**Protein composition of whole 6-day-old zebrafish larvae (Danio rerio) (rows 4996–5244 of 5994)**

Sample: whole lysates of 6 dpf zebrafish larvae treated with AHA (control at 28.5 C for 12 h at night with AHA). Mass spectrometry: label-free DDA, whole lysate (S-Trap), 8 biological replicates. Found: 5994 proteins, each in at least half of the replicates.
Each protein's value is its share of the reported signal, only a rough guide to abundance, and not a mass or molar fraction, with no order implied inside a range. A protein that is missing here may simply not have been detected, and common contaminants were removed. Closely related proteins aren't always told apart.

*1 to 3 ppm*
- A0A0G2KV14, NHL repeat containing 3
- A0A0R4IRZ1, RNA helicase
- A0A2R8Q5M5, PH_14 domain-containing protein
- A0A2R8Q8P7, Sm protein F
- A0A2R8QIX9, AMP-binding domain-containing protein
- A0A2R8RW84, PH domain-containing protein
- acbd6, Acyl-CoA-binding domain-containing protein 6 [B0S5S9]
- aga, Aspartylglucosaminidase [A0A2R8QBV9]
- agap1, Small monomeric GTPase [A0A286YBU1]
- agap2, ArfGAP with GTPase domain, ankyrin repeat and PH domain 2 [F1R254]
- ankhd1, Ankyrin repeat and KH domain-containing 1 [A0A0R4IUB2]
- asah1a, Ceramidase [F1Q7Z4]
- asmt, Acetylserotonin O-methyltransferase 2 [A3KNM1]
- atg4b, Cysteine protease ATG4B [Q6DG88]
- atp8a2, Phospholipid-transporting ATPase [A0A2R8QNN7]
- atp8b5b, Phospholipid-transporting ATPase [A0A2R8Q8V0]
- aup1, Lipid droplet-regulating VLDL assembly factor AUP1 [Q6PBN5]
- bag2, BCL2-associated athanogene 2 [B8A454]
- baiap2l1, BAR/IMD domain-containing adaptor protein 2-like 1a [E7F8C7]
- bbs7, Bardet-Biedl syndrome 7 protein homolog [F1Q6W8]
- bptf, Bromodomain PHD finger transcription factor [E7F366]
- brsk1b, Si:dkey-16p21.7 [E7F2E0]
- c1orf27, Protein odr-4 homolog [E7EXN0]
- c7a, Complement component 7a [F1QM47]
- cars2, Cysteinyl-tRNA synthetase [E7FC09]
- cb1025, DNA helicase [Q6NZV2]
- cb737, DNA replication licensing factor MCM2 [A0A0R4IF65]
- cb788, Structural maintenance of chromosomes protein [E7FGC2]
- cdh27, Cadherin 27 [E7FC11]
- cep131, Centrosomal protein of 131 kDa [U3JAG9]
- cert1b, Ceramide transporter 1b [A0A0R4IR38]
- clasp1a, Cytoplasmic linker-associated protein 1a [A8WHM7]
- clip2, CAP-GLY domain-containing linker protein 2 [A0A286YAU5]
- clp1, Polyribonucleotide 5'-hydroxyl-kinase Clp1 [E7F3I6]
- col7a1l, Collagen type VII alpha 1-like [A0A0R4ITJ5]
- commd6, COMM domain-containing 6 [E9QCG0]
- copz2, Coatomer subunit zeta [Q6DKF5]
- cps1, Carbamoyl-phosphate synthase 1, mitochondrial [A0A0R4IPA8]
- ctps1b, CTP synthase [A0A2R8QCI7]
- cyp24a1, Cytochrome P450, family 24, subfamily A, polypeptide 1 [A0A0R4IBW0]
- cyp46a1.2, Cytochrome P450, family 46, subfamily A, polypeptide 1, tandem duplicate 2 [F1Q9I2]
- dhx8, RNA helicase [A0A286Y8Y8]
- diabloa, Diablo homolog, mitochondrial [A0A0R4IUC3]
- eef1aknmt, Methyltransferase-like 13 [G1K2I9]
- efnb2a, Ephrin-B2a [O73874]
- ehhadh, Peroxisomal bifunctional enzyme [Q6NYL3]
- eif4ebp1, Eukaryotic translation initiation factor 4E-binding protein 1 [A0A2R8Q185]
- elavl1a, ELAV-like protein [Q7ZTS8]
- emc4, ER membrane protein complex subunit 4 [Q6P011]
- entpd5b, Ectonucleoside triphosphate diphosphohydrolase 5b [E9QI88]
- eps15l1b, Uncharacterized protein [A0A0G2L0S9]
- erlec1, Endoplasmic reticulum lectin 1 [A0A0R4IVD5]
- evlb, Ena/VASP-like protein [A0A0R4II01]
- F1Q6U0, Threonyl-tRNA synthetase
- fa99h07, Periostin, osteoblast-specific factor b [A0A0R4IS83]
- fam129ab, Niban apoptosis regulator 1b [E7FC82]
- fc04g11, Jupiter microtubule-associated homolog 2 [F1Q6E4]
- fc38a11, Ras homolog gene family, member Gc [Q803L7]
- fi17a03, Ras-related protein Rab-3 [F6NMA7]
- fnbp4, Formin-binding protein 4 [F1QGN0]
- fsd1, Fibronectin type III and SPRY domain-containing protein 1 [Q1LY10]
- fuca1.2, Alpha-L-fucosidase [Q1LUJ4]
- gabarapb, GABA(A) receptor-associated protein b [F1QY33]
- gatad1, GATA zinc finger domain-containing protein 1 [Q1L8G7]
- GCP3, Gamma-tubulin complex component [F1QA15]
- gdap1l1, Ganglioside-induced differentiation-associated protein 1-like 1 [B8A514]
- ggcx, Gamma-glutamyl carboxylase [F1QR45]
- glur2b, Glutamate receptor [A0A286YAM5]
- gnsa, N-acetylglucosamine-6-sulfatase [F1R152]
- grik2, Glutamate receptor ionotropic, kainate 2 [A0A2R8QF68]
- gtpbp6, GTP-binding protein 6 (putative) [X1WE07]
- gygl, Glycogenin 1b [Q6IQP1]
- hdac6, Histone deacetylase 6 [F8W4B7]
- hecw2a, HECT-type E3 ubiquitin transferase [A0A2R8Q9I7]
- hira, Protein HIRA [A2CEX6]
- hook1, Protein Hook homolog 1 [Q5TZ80]
- iah1, Isoamyl acetate-hydrolyzing esterase 1 homolog [Q503L4]
- icmt, Protein-S-isoprenylcysteine O-methyltransferase [F1R5J9]
- id:ibd1121, E3 ubiquitin-protein ligase [F6P346]
- im:7136887, Caspase 9, apoptosis-related cysteine peptidase [F1QSB1]
- im:7136893, VPS33A core subunit of CORVET and HOPS complexes [A0A0R4ID82]
- im:7145131, Alpha-1,3/1,6-mannosyltransferase ALG2 [F1QPS1]
- im:7148473, Uncharacterized protein LOC767645 [Q08BX9]
- im:7159505, Protein O-glucosyltransferase 3 [A5PLC1]
- ints1, Integrator complex subunit 1 [A0A0R4IJ75]
- ints5, Integrator complex subunit 5 [A0A0R4IY96]
- ipo11, Importin 11 [A0A286Y8U4]
- itih3a.1, Inter-alpha-trypsin inhibitor heavy chain 3a [F1QTF9]
- kcnab2a, K(+) channel subunit beta-2 [A0A140LGM3]
- khdc4, KH homology domain-containing protein 4 [Q6NZ18]
- kynu, Kynureninase [A0A2R8QEQ1]
- lactb2, Endoribonuclease LACTB2 [Q6NYF0]
- letmd1, LETM1 domain-containing 1 [A0A2R8PXX3]
- limd2, LIM domain-containing 2 [X1WG15]
- LOC100002814, TLC domain-containing 3A [A0A0G2KHZ9]
- LOC100537556, RRM domain-containing protein [A0A0G2KT66]
- LOC101886030, Uncharacterized protein [A0A0G2KVZ0]
- LOC103909931, Uncharacterized protein [A0A2R8QB39]
- lpcat1, Lysophosphatidylcholine acyltransferase 1 [Q1LWG4]
- lyar, Ly1 antibody reactive homolog (mouse) [A0A0G2L833]
- m6pr, Cation-dependent mannose-6-phosphate receptor [Q6P032]
- map4k3b, Non-specific serine/threonine protein kinase [F1RDG5]
- map6b, Microtubule-associated protein 6b [E7FFM0]
- map7d1b, MAP7 domain-containing 1b [A0A0R4ILJ1]
- mapk12, Mitogen-activated protein kinase 12 [O42376]
- mcm5, DNA helicase [F1QK71]
- mdn1, Midasin [F1QMM1]
- med1, Mediator of RNA polymerase II transcription subunit 1 [A0A2R8Q4X2]
- med12, Mediator of RNA polymerase II transcription subunit 12 [Q2QCI8]
- MGC163045, MGC163045 protein [A3QK31]
- mmrn2a, Multimerin 2a [F1R6V5]
- mobkl1a, MOB kinase activator 1Ba [Q7ZV94]
- mpped2a, Metallophosphoesterase domain-containing 2a [F1QPA6]
- msnb, Moesin b [A0A2R8QLR0]
- mtx1b, Metaxin [Q1L8P8]
- mvb12ba, Multivesicular body subunit 12Ba [F1QCV9]
- mylk5, Myosin, light chain kinase 5 [F1QPV1]
- myo18aa, Myosin XVIIIAa [A0A0R4J7R2]
- naa20, N-alpha-acetyltransferase 20 [Q58ED9]
- naa35, N-alpha-acetyltransferase 35, NatC auxiliary subunit [F1QIJ2]
- ndel1a, Nuclear distribution protein nudE-like 1-A [A5JEM4]
- nlrc3l, NLR family, CARD domain-containing 3-like [A0A0R4IY81]
- noh61, RNA helicase [Q6DRE7]
- nop14, NOP14 nucleolar protein homolog (yeast) [A0A0G2L5S8]
- nop9, Uncharacterized protein [E7EZJ0]
- nsdhl, NAD(P)-dependent steroid dehydrogenase-like [A0A0R4IYR2]
- nub1, Negative regulator of ubiquitin-like proteins 1 [E7F3W3]
- NUBP1, Cytosolic Fe-S cluster assembly factor nubp1 [A0A0R4I9D1]
- nudt14, Nudix (nucleoside diphosphate-linked moiety X)-type motif 14 [A0A2R8QKS6]
- osbpl2, Oxysterol-binding protein [Q7ZVL1]
- pcbp4, Poly(rC)-binding protein 4 [F1Q8M8]
- pcyox1, Prenylcysteine oxidase 1 [A0A0R4I9Q1]
- pelo, Protein pelota homolog [Q7ZWC4]
- phax, Phosphorylated adapter RNA export protein [F1QHC5]
- phyhipl, Phytanoyl-CoA hydroxylase-interacting protein-like [A4QNW7]
- pipox, Pipecolic acid oxidase [F6P928]
- pla2g6, Phospholipase A2, group VI (cytosolic, calcium-independent) [A0A286Y8H5]
- plcd4b, Phosphoinositide phospholipase C [E7F646]
- pnpla7b, Patatin-like phospholipase domain-containing 7b [B0S7I0]
- pold1, DNA polymerase [B3DKJ9]
- polr1d, DNA-directed RNA polymerases I and III subunit RPAC2 [Q6DRI4]
- prkar1b, Protein kinase, cAMP-dependent, regulatory, type I, beta [Q08C49]
- prkdc, DNA-dependent protein kinase catalytic subunit [E7F4J7]
- ptmaa, Prothymosin alpha-A [F1QUD0]
- ptp23a, Protein tyrosine phosphatase, non-receptor type 23, a [F1Q653]
- ptp23b, Protein tyrosine phosphatase, non-receptor type 23, b [A0A2R8QCR7]
- pym1, Partner of Y14 and mago [Q6PH11]
- qkib, Protein quaking-B [A0A2R8Q5U1]
- qng1, Queuosine salvage protein [A4FUL9]
- qtrt1, Queuine tRNA-ribosyltransferase catalytic subunit 1 [F1RDP5]
- rab34, RAB34, member RAS oncogene family [Q5XJS4]
- ranbp3, RAN-binding protein 3a [F1Q591]
- rint1, RAD50 interactor 1 [Q5RGZ9]
- rpa3, Replication protein A3 [A5PMY4]
- rpp25l, Ribonuclease P/MRP 25 subunit-like [Q1LYL9]
- rpz2, Rapunzel 2 [F1QKP8]
- RTCD1, RNA 3'-terminal phosphate cyclase [Q7ZUX5]
- sec24d, SEC24 homolog D, COPII coat complex component [F1QRB4]
- sept8b, Septin-8-B [A4FUM1]
- shoc2, Leucine-rich repeat protein SHOC-2 [Q1L8Y7]
- si:busm1-132m23.3, F-box protein 22 [Q5SPK4]
- si:ch211-10e8.4, Ectonucleoside triphosphate diphosphohydrolase 8 [F1QCU4]
- si:ch211-117m20.1, GlcNAc-1-P transferase [A2BFS6]
- si:ch211-133n4.4, Si:ch211-133n4.4 [Q08BC3]
- si:ch211-181d7.2 [R4GE51]
- si:ch211-196c10.15, Si:ch211-196c10.15 [A0A0R4IRV9]
- si:ch211-197f20.1 [F1R9D0]
- si:ch211-207k7.1, Si:ch211-207k7.1 protein [A9ULS7]
- si:ch211-229d2.5 [F1RBQ2]
- si:ch211-51a19.4, Sestrin 1 [U3JAG5]
- si:ch211-71m22.1, Phospholipid scramblase [A5WVT4]
- si:ch73-206p6.1, Phospholipid scramblase [X1WGC6]
- si:ch73-263o4.4, L-serine ammonia-lyase [H0WEF6]
- si:dkey-155d18.2, Myotubularin-related protein 9 [Q5RHK5]
- si:dkey-170e5.1, Replication factor C subunit 1 [F1Q5P6]
- si:dkey-187j14.4, Si:dkey-187j14.4 [F1QVS2]
- si:dkey-30j16.3, Si:dkey-30j16.3 [E7FGY3]
- si:dkey-40c11.2, Si:dkey-40c11.2 [A0A2R8RPF6]
- si:dkey-98f17.5, Si:dkey-98f17.5 [B3DHW7]
- sigmar1, Sigma 1-type opioid receptor [F1QUF7]
- slc25a13, Solute carrier family 25 member 13 [A0A0R4IB76]
- slc25a14, Solute carrier family 25 member 14 [A0A2R8QG50]
- slc25a51a, Solute carrier family 25 member 51a [B8JJ36]
- slc30a5, Proton-coupled zinc antiporter SLC30A5 [Q6DG36]
- slc39a7, Zinc transporter Slc39a7 [Q9PUB8]
- slco5a1a, Solute carrier organic anion transporter family member 5A1a [E9QB40]
- SMRT, Nuclear receptor corepressor 2 [E7FF48]
- smug1, Single-strand-selective monofunctional uracil-DNA glycosylase 1 [A0A2R8PW02]
- snx17, Sorting nexin-17 [Q5RID7]
- snx1b, Sorting nexin 1b [A0A0R4ILH4]
- sp2, Sp2 transcription factor [A0A2R8Q3E9]
- sp4, Sp4 transcription factor [A0A2R8QDS9]
- spartb, Spartin b [A0A0R4ITC8]
- srpk1a, SRSF protein kinase 1a [A8Y5S5]
- strip1, Striatin-interacting protein 1 homolog [Q803T2]
- stxbp5b, Syntaxin-binding protein 5b (tomosyn) [E7F0C0]
- surf4, Surfeit locus protein 4 [Q7SZQ7]
- syne2b, Spectrin repeat-containing, nuclear envelope 2b [F1QGB0]
- syt3, Synaptotagmin III [I3IS33]
- taf2, Transcription initiation factor TFIID subunit 2 [Q32PW3]
- tmem178b, Transmembrane protein 178B [Q1L8F4]
- tmem201, Transmembrane protein 201 [A4IG66]
- tmem30a, Cell cycle control protein [F1QEI3]
- tnnt1, Troponin T type 1 (skeletal, slow) [A0A286YAH5]
- tprg1, Tumor protein p63-regulated 1 [F1R5K8]
- tra2b, Transformer 2 beta homolog [B0V332]
- tram, Translocating chain-associated membrane protein [Q6P4U7]
- trappc8, Trafficking protein particle complex 8 [E7FA12]
- trhde.2, Aminopeptidase [F1Q5Y3]
- trim25, Tripartite motif-containing 25 [A0A0R4IKI3]
- trim2b, Tripartite motif-containing 2b [B8A5M1]
- ttc19, Tetratricopeptide repeat protein 19, mitochondrial [A4QP73]
- ubr1, E3 ubiquitin-protein ligase [A0A0G2L3N5]
- vps37a, VPS37A subunit of ESCRT-I [Q6PBU2]
- vtn, Vitronectin b [F1Q5D8]
- wasf1, Wiskott-Aldrich syndrome protein family member [A0A2R8Q261]
- wdr4, tRNA (guanine-N(7)-)-methyltransferase non-catalytic subunit wdr4 [A4IGH4]
- wdr55, WD repeat-containing protein 55 [Q6DRF9]
- wnk2, Non-specific serine/threonine protein kinase [A0A140LH83]
- wu:fa09c12, RBR-type E3 ubiquitin transferase [Q7T355]
- wu:fb62c04, G-rich RNA sequence-binding factor 1 [F8W4V6]
- wu:fb82d02 [A0A2R8QDI5]
- wu:fc33b02, Golgi SNAP receptor complex member 2 [Q7T366]
- wu:fj36c03, ATPase H(+)-transporting lysosomal accessory protein 2 [A0A286YA30]
- yif1a, Protein YIF1A [Q6PC24]
- zbedx, Zgc:161969 [F1RBD5]
- zc3h18, Zinc finger CCCH domain-containing protein 18 [Q1LUE5]
- ZfGluR4b, Glutamate receptor [F1QBT6]
- zgc:100841, YEATS domain-containing 4 [Q6DGB4]
- zgc:100930, WD repeat domain 54 [F6NI92]
- zgc:101584, Alpha-galactosidase [F1Q5G5]
- zgc:109895, Vesicle transport through interaction with t-SNAREs 1A [A0A2R8Q5I2]
- zgc:110066, DDB1- and CUL4-associated factor 11 [Q499B0]
- zgc:110570, WD repeat domain 33 [F1QJZ5]
- zgc:110847, S-adenosylmethionine synthase [Q58EF9]
- zgc:136935, Protein-L-isoaspartate (D-aspartate) O-methyltransferase domain-containing 2a [Q29R93]
- zgc:153039, Solute carrier family 12 member 9 [A0A2R8Q739]
- zgc:153402, Peroxisomal biogenesis factor 11 beta [Q0P453]
- zgc:158224, UDP glucuronosyltransferase 5 family, polypeptide B4 [A1L1P5]
- zgc:162184 [X1WHQ9]
- zgc:163126, Mitochondrial ribosomal protein S21 [F1QKS9]
- zgc:55777, Serine/threonine kinase 38-like [Q5RH05]
- zgc:56053, Chitinase [Q7ZVF1]
- zgc:56506, Synaptobrevin-like 1 [E9QC42]
- zgc:73277, RING-type E3 ubiquitin transferase [Q6PBS0]
- zgc:86702, GPI-anchor transamidase [Q6IQM5]
- zgc:91874, Ankyrin repeat and sterile alpha motif domain-containing 4B [Q6GMG7]
- zgc:92161, Uncharacterized protein LOC447817 [A0A0R4IXF5]
- zgc:92355, High mobility group nucleosome-binding domain-containing protein 3 [Q5U381]